# Metabolites in plasma of untrained men before moderate-intensity cycling

Blood plasma was taken from untrained young men just before a single session of moderate-intensity exercise: 90 minutes of continuous cycling near the first lactate threshold. Meals were standardized over the preceding 24 hours. Small polar metabolites and lipids were profiled by untargeted hydrophilic-interaction LC-MS with library-based annotation.

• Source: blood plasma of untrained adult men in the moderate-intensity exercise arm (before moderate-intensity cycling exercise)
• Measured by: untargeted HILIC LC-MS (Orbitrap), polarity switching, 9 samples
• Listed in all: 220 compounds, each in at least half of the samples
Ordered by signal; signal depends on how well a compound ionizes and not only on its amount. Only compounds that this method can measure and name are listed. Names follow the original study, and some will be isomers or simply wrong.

Rank,Compound
1,LPC 16:0
2,Proline
3,Betaine
4,Creatinine
5,D-Carnitine
6,SM 34:1;O2
7,LPC 18:0
8,Isoleucine
9,Urea
10,Creatine
11,LPC 18:2
12,Valine
13,Stearic acid
14,Arginine
15,3-Methylhistidine
16,CAR 2:0
17,SM 34:2;O2
18,D-Tryptophan
19,PC 38:3
20,Uric acid
21,Testosterone sulfate
22,cis-4-Hydroxy-D-proline
23,Citrulline
24,Oleic acid
25,4-Methyl-2-oxopentanoic acid
26,Epiandrosterone sulfate
27,Lactic acid
28,SM 32:1;O2
29,SM 36:2;O2
30,PC O-36:5
31,LPC 20:4
32,Pipecolic acid
33,PC 32:1
34,Glutamic acid
35,Linoleic acid
36,1-Methylhistidine
37,Bilirubin
38,Glutamine
39,PC 16:0/16:0
40,Ornithine
41,gamma-Linolenic acid
42,Serine
43,Lenticin
44,Acetylcholine
45,CAR 3:0
46,Guanidoacetic acid
47,PE O-18:1_20:4
48,ST 27:1;O;S
49,Methionine sulfoxide
50,Homoserine
51,Histidine
52,N6-Methyllysine
53,Phenol sulfate
54,LPC 20:3/0:0
55,Glycochenodeoxycholic acid
56,Succinic semialdehyde
57,LPC 17:0
58,LPA 16:0
59,p-Cresol sulfate
60,LPE 18:2
61,Prolylleucine
62,Taurine
63,Kynurenine
64,LPC 14:0
65,Hippuric acid
66,"N6,N6,N6-Trimethyllysine"
67,4-Oxoproline
68,"2,5-Dihydroxybenzenesulfonic acid"
69,Phenylalanine
70,Piperidine
71,Pyruvic acid
72,Valerylcarnitine
73,Ergothioneine
74,LPE 18:1
75,"1,5-Anhydroglucitol"
76,FA 2:0
77,Glycerophosphocholine
78,CAR 4:0
79,"N6,N6-Dimethyllysine"
80,Malic acid
81,LPC O-16:0
82,3-Methylpyrazole
83,Methyl {[(2-oxo-2H-pyran-6-yl)carbonyl]amino}methanethioate
84,4-Hydroxybutyric acid
85,MG 18:0/0:0/0:0
86,Phenylacetylglutamine
87,Glu-Gln
88,Imidazolelactic acid
89,trans-Aconitic acid
90,Asparagine
91,Lysine
92,Arachidonic acid
93,Betonicine
94,Theophylline
95,"1-(Phenylsulfonyl)-1,2,3,4,6,10b-hexahydropyrimido[2,1-a]isoindol-6-one"
96,Tyrosine
97,LPC O-18:1
98,LPA 18:1
99,LPC 15:0/0:0
100,Homostachydrine
101,N-Acetylcarnosine
102,N6-Methyladenosine
103,Homoarginine
104,Ecgonine
105,Docosahexaenoic acid
106,2-Oxoglutaric acid
107,LPE 20:4
108,LPE 16:0
109,Glycocholic acid
110,Taurochenodeoxycholic acid
111,"5,5-Dimethylhydantoin"
112,Myristic acid
113,Glutaric acid
114,Mesaconic acid
115,N-Benzylformamide
116,Phosphocholine
117,CAR 10:0
118,CAR 8:0
119,Glycine
120,DG 18:1_18:1
121,Quinic acid
122,Ribonolactone
123,5-[4-(Phenylsulfonyl)phenyl]-1H-pyrazole
124,Arachidic acid
125,Xylose
126,Isocitric acid
127,Choline
128,16-Hydroxyhexadecanoic acid
129,Methionine
130,12-Hydroxystearic acid
131,Homocitrulline
132,Caffeine
133,beta-Leucine
134,Phosphoric acid
135,2-Aminoadipic acid
136,N6-Acetyllysine
137,alpha-Tocopherol
138,Cystine
139,Glycylproline
140,Hydroxyphenyllactic acid
141,3-Aminobenzamide
142,Pseudouridine
143,Pentacosanoic acid
144,FA 26:1
145,Oleamide
146,Methylimidazoleacetic acid
147,N-Acetylarginine
148,FA 20:1
149,Pyroglutamic acid
150,Deoxycholic acid
151,FA 23:0
152,Biliverdin
153,Citric acid
154,beta-Alanine
155,FAHFA 27:2
156,4-Acetamidobutanoic acid
157,3-Hydroxybutyric acid
158,2-Oxindole
159,S-Methylcysteine S-oxide
160,5-Nitro-o-toluidine
161,5-Methyluridine
162,Prolinamide
163,Glyceric acid
164,2-Oxobutyric acid
165,Pyrrolidine
166,CMPF
167,S-Methylmethionine
168,Indolepropionic acid
169,Carnitine
170,3-Hydroxyvaleric acid
171,FA 20:2
172,Oleoyl ethanolamide
173,Kynurenic acid
174,5-Acetylamino-6-amino-3-methyluracil
175,MG-H3
176,Salicylic acid
177,ST 29:1;O;S
178,7-Methylguanine
179,"6-Methyl[1,2,4]triazolo[4,3-b]pyridazin-8-ol"
180,Abietic acid
181,beta-Muricholic acid
182,S-Sulfocysteine
183,Palmitoleic acid
184,10-Hydroxydecanoic acid
185,ST 28:1;O;S
186,"1-(4-Fluorobenzyl)-4,5-dihydro-1H-1,2,3,4-tetrazole-5-thione"
187,FA 17:0
188,Maltol sulfate
189,Decanoic acid
190,Indole-3-acetic acid
191,Xanthine
192,4-Indolecarbaldehyde
193,7-Methylguanosine
194,DG 16:0_24:6
195,2-Hydroxypyridine sulfate
196,D-Phenyllactic acid
197,threo-3-Methylaspartic acid
198,Guaiacol sulfate
199,trans-3-Indoleacrylic acid
200,Gentisic acid
201,3-Hydroxyphenylacetic acid
202,2-Ethylhexanoic acid
203,1-Methyluric acid
204,4-Quinolinecarboxylic acid
205,D-Alanyl-D-alanine
206,6-Hydroxycaproic acid
207,N4-Acetylcytidine
208,4-Pyridoxic acid
209,Xylenesulfonic acid
210,2-Aminooctanoic acid
211,FA 17:1
212,Indoxyl sulfate
213,Valeric acid
214,Cholic acid
215,Vanillic acid
216,2-Hydroxyoctanoic acid
217,p-Toluenesulfonic acid
218,Pantothenic acid
219,Nipecotic acid
220,4-Methoxyphenol sulfate

The most intense features are lysophosphatidylcholines and sphingomyelins, together with proline, betaine, creatinine and carnitine, as expected for human plasma. This method cannot resolve stereoisomers, so labels such as D-carnitine or D-tryptophan almost certainly stand for the common L forms.